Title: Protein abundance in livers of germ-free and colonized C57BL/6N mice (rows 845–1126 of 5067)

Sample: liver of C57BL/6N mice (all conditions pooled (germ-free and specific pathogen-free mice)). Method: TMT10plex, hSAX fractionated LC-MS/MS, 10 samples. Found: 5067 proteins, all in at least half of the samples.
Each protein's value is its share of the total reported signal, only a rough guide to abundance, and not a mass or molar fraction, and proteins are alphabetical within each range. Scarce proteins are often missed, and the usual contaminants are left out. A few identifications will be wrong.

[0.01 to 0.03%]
Acetoacetyl-CoA synthetase (Aacs); Short/branched chain specific acyl-CoA dehydrogenase, mitochondrial (Acadsb); Acyl-CoA-binding domain-containing protein 5 (Acbd5); Acyl-coenzyme A thioesterase 3 (Acot3); Acyl-coenzyme A synthetase ACSM5, mitochondrial (Acsm5); Actin-related protein 2 (Actr2); N-acyl-aromatic-L-amino acid amidohydrolase (carboxylate-forming) (Acy3); Hydroxyacid-oxoacid transhydrogenase, mitochondrial (Adhfe1); S-adenosylhomocysteine hydrolase-like protein 1 (Ahcyl1); Activator of 90 kDa heat shock protein ATPase homolog 1 (Ahsa1); Alpha-2-HS-glycoprotein (Ahsg).
Aminoacyl tRNA synthase complex-interacting multifunctional protein 1 (Aimp1); 1,5-anhydro-D-fructose reductase (Akr1e2); Aldehyde dehydrogenase family 16 member A1 (Aldh16a1); Aminomethyltransferase, mitochondrial (Amt); Annexin A2 (Anxa2); Annexin A4 (Anxa4); Annexin A7 (Anxa7); Aldehyde oxidase 1 (Aox1); AP-1 complex subunit beta-1 (Ap1b1); AP-1 complex subunit mu-1 (Ap1m1); AP-3 complex subunit beta-1 (Ap3b1).
MICOS complex subunit Mic27 (Apool); ADP-ribosylation factor GTPase-activating protein 2 (Arfgap2); Brefeldin A-inhibited guanine nucleotide-exchange protein 1 (Arfgef1); Rho GDP-dissociation inhibitor 1 (Arhgdia); Actin-related protein 2/3 complex subunit 2 (Arpc2); Actin-related protein 2/3 complex subunit 5 (Arpc5); Asialoglycoprotein receptor 1 (Asgr1); Bifunctional purine biosynthesis protein ATIC (Atic); Copper transport protein ATOX1 (Atox1); Sodium/potassium-transporting ATPase subunit beta-1 (Atp1b1); ATP synthase F(0) complex subunit k, mitochondrial (Atp5mk).
ATP synthase peripheral stalk subunit F6, mitochondrial (Atp5pf); V-type proton ATPase catalytic subunit A (Atp6v1a); 2-oxoisovalerate dehydrogenase subunit beta, mitochondrial (Bckdhb); Biliverdin reductase A (Blvra); Flavin reductase (NADPH) (Blvrb); Basigin (Bsg); eIF5-mimic protein 2 (Bzw1); Carbonic anhydrase 2 (Ca2); Calpastatin (Cast); 3-oxoacyl-[acyl-carrier-protein] reductase (Cbr4); Cell division cycle and apoptosis regulator protein 1 (Ccar1).
Cell cycle and apoptosis regulator protein 2 (Ccar2); PAT complex subunit CCDC47 (Ccdc47); Cell division control protein 42 homolog (Cdc42); Carboxylesterase 1C (Ces1c); Complement factor B (Cfb); Chromodomain-helicase-DNA-binding protein 4 (Chd4); Chloride intracellular channel protein 4 (Clic4); Clathrin interactor 1 (Clint1); CAP-Gly domain-containing linker protein 1 (Clip1); Clathrin light chain A (Clta); Clathrin light chain B (Cltb).
CCHC-type zinc finger nucleic acid binding protein (Cnbp); Bifunctional coenzyme A synthase (Coasy); Collagen alpha-1(XIV) chain (Col14a1); Collagen alpha-2(I) chain (Col1a2); Coronin-1C (Coro1c); Cytochrome c oxidase subunit 6B1 (Cox6b1); Cathepsin B (Ctsb); Cathepsin Z (Ctsz); Steroid 17-alpha-hydroxylase/17,20 lyase (Cyp17a1); Cytochrome P450 2C44 (Cyp2c23); Cytochrome P450 2C50 (Cyp2c50).
Cytochrome P450 3A41 (Cyp3a41a); Cytochrome P450 4V2 (Cyp4v2); Dynactin subunit 1 (Dctn1); Probable ATP-dependent RNA helicase DDX17 (Ddx17); Peroxisomal 2,4-dienoyl-CoA reductase [(3E)-enoyl-CoA-producing] (Decr2); Desmin (Des); Delta(24)-sterol reductase (Dhcr24); 2-oxoadipate dehydrogenase complex component E1 (Dhtkd1); Dihydrolipoyllysine-residue succinyltransferase component of 2-oxoglutarate dehydrogenase complex, mitochondrial (Dlst); DnaJ homolog subfamily A member 1 (Dnaja1); DnaJ homolog subfamily B member 11 (Dnajb11).
DnaJ homolog subfamily C member 11 (Dnajc11); Dipeptidyl peptidase 4 (Dpp4); Dihydropyrimidinase-related protein 2 (Dpysl2); Desmoglein-2 (Dsg2); Selenocysteine-specific elongation factor (Eefsec); Eukaryotic translation initiation factor 2A (Eif2a); Eukaryotic translation initiation factor 3 subunit B (Eif3b); Eukaryotic translation initiation factor 3 subunit H (Eif3h); Eukaryotic translation initiation factor 3 subunit I (Eif3i); Eukaryotic translation initiation factor 3 subunit J-A (Eif3j1/Eif3j2); Eukaryotic initiation factor 4A-II (Eif4a2).
Eukaryotic translation initiation factor 4 gamma 2 (Eif4g2); Eukaryotic translation initiation factor 5 (Eif5); Elongin-B (Elob); ER membrane protein complex subunit 1 (Emc1); Ectonucleoside triphosphate diphosphohydrolase 5 (Entpd5); Protein 4.1 (Epb41); Epidermal growth factor receptor substrate 15 (Eps15); Endoplasmic reticulum resident protein 29 (Erp29); Protein FAM136A (Fam136a); Phenylalanine--tRNA ligase alpha subunit (Farsa); Fibrillin-1 (Fbn1).
Fermitin family homolog 2 (Fermt2); Peptidyl-prolyl cis-trans isomerase FKBP2 (Fkbp2); Peptidyl-prolyl cis-trans isomerase FKBP5 (Fkbp5); Ferritin light chain 1 (Ftl1); Ras GTPase-activating protein-binding protein 1 (G3bp1); Ras GTPase-activating protein-binding protein 2 (G3bp2); Galactokinase (Galk1); Galactose mutarotase (Galm); GRIP and coiled-coil domain-containing protein 2 (Gcc2); Glutamate--cysteine ligase regulatory subunit (Gclm); Guanine deaminase (Gda).
Lactoylglutathione lyase (Glo1); Glutaminase liver isoform, mitochondrial (Gls2); GMP synthase [glutamine-hydrolyzing] (Gmps); Glucosamine 6-phosphate N-acetyltransferase (Gnpnat1); Glycerol-3-phosphate dehydrogenase 1-like protein (Gpd1l); Phospholipid hydroperoxide glutathione peroxidase GPX4 (Gpx4); Glutathione reductase, mitochondrial (Gsr); Glutathione S-transferase A4 (Gsta4); Glutathione S-transferase Mu 2 (Gstm2); Glutathione S-transferase theta-3 (Gstt3); Histidine--tRNA ligase, cytoplasmic (Hars1).
Adenosine 5'-monophosphoramidase HINT2 (Hint2); Heterogeneous nuclear ribonucleoprotein R (Hnrnpr); Protein Hook homolog 3 (Hook3); Very-long-chain 3-oxoacyl-CoA reductase (Hsd17b12); (3R)-3-hydroxyacyl-CoA dehydrogenase (Hsd17b8); Hydroxysteroid dehydrogenase-like protein 2 (Hsdl2); Isoamyl acetate-hydrolyzing esterase 1 homolog (Iah1); GTP-binding protein (Ifi47); Scaffold protein ILK (Ilk); Inosine-5'-monophosphate dehydrogenase 2 (Impdh2); Ras GTPase-activating-like protein IQGAP1 (Iqgap1).
Integrin alpha-1 (Itga1); Integrin beta-1 (Itgb1); Inter-alpha-trypsin inhibitor heavy chain H2 (Itih2); Inter alpha-trypsin inhibitor, heavy chain 4 (Itih4); Intersectin-1 (Itsn1); Glycine N-acyltransferase-like protein Keg1 (Keg1); Kinesin light chain 4 (Klc4); L-2-hydroxyglutarate dehydrogenase, mitochondrial (L2hgdh); La-related protein 1 (Larp1); Galectin-9 (Lgals9); Vesicular integral-membrane protein VIP36 (Lman2).
Lon protease homolog 2, peroxisomal (Lonp2); Lipopolysaccharide-responsive and beige-like anchor protein (Lrba); Alpha-2-macroglobulin receptor-associated protein (Lrpap1); Alpha-mannosidase 2 (Man2a1); Mesencephalic astrocyte-derived neurotrophic factor (Manf); Matrin-3 (Matr3); Enoyl-[acyl-carrier-protein] reductase, mitochondrial (Mecr); Microsomal glutathione S-transferase 1 (Mgst1); Protein MIX23 (Mix23); Molybdenum cofactor biosynthesis protein 1 (Mocs1); Mannosyl-oligosaccharide glucosidase (Mogs).
Mitochondrial peptide methionine sulfoxide reductase (Msra); Cytochrome c oxidase subunit 2 (Mtco2); Microtubule-associated tumor suppressor 1 homolog (Mtus1); Metaxin-1 (Mtx1); Myosin light polypeptide 6 (Myl6); Myosin light chain kinase, smooth muscle (Mylk); N-alpha-acetyltransferase 15, NatA auxiliary subunit (Naa15); Nicotinamide phosphoribosyltransferase (Nampt); NADH dehydrogenase [ubiquinone] 1 alpha subcomplex subunit 12 (Ndufa12); NADH dehydrogenase [ubiquinone] 1 alpha subcomplex subunit 7 (Ndufa7); NADH dehydrogenase [ubiquinone] 1 alpha subcomplex subunit 9, mitochondrial (Ndufa9).
NADH dehydrogenase [ubiquinone] 1 subunit C2 (Ndufc2); NADH dehydrogenase [ubiquinone] iron-sulfur protein 2, mitochondrial (Ndufs2); NADH dehydrogenase [ubiquinone] flavoprotein 2, mitochondrial (Ndufv2); Cysteine desulfurase (Nfs1); Deaminated glutathione amidase (Nit1); Puromycin-sensitive aminopeptidase (Npepps); Ribosyldihydronicotinamide dehydrogenase [quinone] (Nqo2); RNA cytosine C(5)-methyltransferase NSUN2 (Nsun2); Protein Pabpc4 (Pabpc4); Protein kinase C and casein kinase substrate in neurons protein 2 (Pacsin2); Protein mono-ADP-ribosyltransferase PARP9 (Parp9).
Pyruvate dehydrogenase protein X component, mitochondrial (Pdhx); PDZ and LIM domain protein 5 (Pdlim5); 6-phosphofructo-2-kinase/fructose-2,6-bisphosphatase 1 (Pfkfb1); Phosphatidylinositol transfer protein beta isoform (Pitpnb); Pyridoxal phosphate homeostasis protein (Plpbp); Plexin-B2 (Plxnb2); Phosphomannomutase 2 (Pmm2); Purine nucleoside phosphorylase (Pnp); Polyribonucleotide nucleotidyltransferase 1, mitochondrial (Pnpt1); Inorganic pyrophosphatase 2, mitochondrial (Ppa2); Periplakin (Ppl).
Protein phosphatase 1A (Ppm1a); Serine/threonine-protein phosphatase 5 (Ppp5c); cAMP-dependent protein kinase type I-alpha regulatory subunit (Prkar1a); Proteasome subunit alpha type-5 (Psma5); Proteasome subunit beta type-7 (Psmb7); 26S proteasome non-ATPase regulatory subunit 12 (Psmd12); 26S proteasome non-ATPase regulatory subunit 14 (Psmd14); 26S proteasome non-ATPase regulatory subunit 9 (Psmd9); N-acetyltaurine hydrolase (Pter); Prostaglandin reductase-3 (Ptgr3); Prothymosin alpha (Ptma).
Tyrosine-protein phosphatase non-receptor type 6 (Ptpn6); Ester hydrolase C11orf54 homolog (Q91V76); Nicotinate-nucleotide pyrophosphorylase [carboxylating] (Qprt); Ras-related protein Rab-11B (Rab11b); Ras-related protein Rab-18 (Rab18); Ras-related protein Rab-1A (Rab1a); Ras-related protein Rab-6A (Rab6a/Rab6b); Ras-related C3 botulinum toxin substrate 1 (Rac1/Rac3/Rac2); UV excision repair protein RAD23 homolog B (Rad23b); Ankycorbin (Rai14); Ras-related protein Rap-1b (Rap1b).
RNA-binding protein 25 (Rbm25); Regulator of microtubule dynamics protein 3 (Rmdn3); Aminopeptidase B (Rnpep); Large ribosomal subunit protein eL15 (Rpl15); Large ribosomal subunit protein eL21 (Rpl21); Large ribosomal subunit protein uL24 (Rpl26); Large ribosomal subunit protein eL27 (Rpl27); Large ribosomal subunit protein eL29 (Rpl29); Large ribosomal subunit protein eL34 (Rpl34); Large ribosomal subunit protein uL29 (Rpl35); Large ribosomal subunit protein eL42 (Rpl36a).
Small ribosomal subunit protein eS10 (Rps10); Small ribosomal subunit protein uS9 (Rps16); Small ribosomal subunit protein uS12 (Rps23); RNA transcription, translation and transport factor protein (RTRAF); Deoxynucleoside triphosphate triphosphohydrolase SAMHD1 (Samhd1); Sorting and assembly machinery component 50 homolog (Samm50); Serine--tRNA ligase, cytoplasmic (Sars1); Ribosome maturation protein SBDS (Sbds); Acyl-CoA desaturase 1 (Scd1/Scd2/Scd3); Secernin-2 (Scrn2); Protein transport protein Sec24A (Sec24a).
Translocation protein SEC63 homolog (Sec63); Selenium-binding protein 2 (Selenbp2); Alpha-1-antitrypsin 1-4 (Serpina1d); Serpin B6 (Serpinb6); Splicing factor 3B subunit 2 (Sf3b2); Sphingosine-1-phosphate lyase 1 (Sgpl1); Shootin-1 (Shtn1); Monocarboxylate transporter 1 (Slc16a1); Mitochondrial dicarboxylate carrier (Slc25a10); Sodium-coupled neutral amino acid transporter 3 (Slc38a3); Band 3 anion transport protein (Slc4a1).
Solute carrier organic anion transporter family member 1A1 (Slco1a1); Solute carrier organic anion transporter family member 1B2 (Slco1b2); STE20-like serine/threonine-protein kinase (Slk); Sarcolemmal membrane-associated protein (Slmap); Sorbin and SH3 domain-containing protein 1 (Sorbs1); C-Jun-amino-terminal kinase-interacting protein 4 (Spag9); Signal recognition particle subunit SRP54 (Srp54); Signal recognition particle receptor subunit alpha (Srpra); Signal transducer and activator of transcription 1 (Stat1); Signal transducer and activator of transcription 3 (Stat3); Sulfotransferase 2A1 (Sult2a1).
Heterogeneous nuclear ribonucleoprotein Q (Syncrip); Transgelin-2 (Tagln2); Tight junction protein 2 (Tjp2); Talin-2 (Tln2); Transmembrane protein 205 (Tmem205); Thiol S-methyltransferase TMT1B (Tmt1b); 182 kDa tankyrase-1-binding protein (Tnks1bp1); Tropomyosin alpha-1 chain (Tpm1); Tropomyosin alpha-4 chain (Tpm4); Thiopurine S-methyltransferase (Tpmt); Transcription intermediary factor 1-beta (Trim28).
Protein Trip11 (Trip11); Tetratricopeptide repeat protein 36 (Ttc36); Alpha-tocopherol transfer protein (Ttpa); Tubulin beta-5 chain (Tubb5); Twinfilin-1 (Twf1); Thioredoxin-like protein 1 (Txnl1); Ubiquitin-conjugating enzyme E2 L3 (Ube2l3); Ubiquitin-conjugating enzyme E2 N (Ube2n); UDP-glucuronosyltransferase 1-2 (Ugt1a2); UDP-glucuronosyltransferase 3A2 (Ugt3a2); Beta-ureidopropionase (Upb1).
Cytochrome b-c1 complex subunit 7 (Uqcrb); Ubiquitin carboxyl-terminal hydrolase 47 (Usp47); Vesicle-associated membrane protein-associated protein A (Vapa); Y-box-binding protein 1 (Ybx1); 14-3-3 protein gamma (Ywhag); 14-3-3 protein eta (Ywhah); 14-3-3 protein theta (Ywhaq).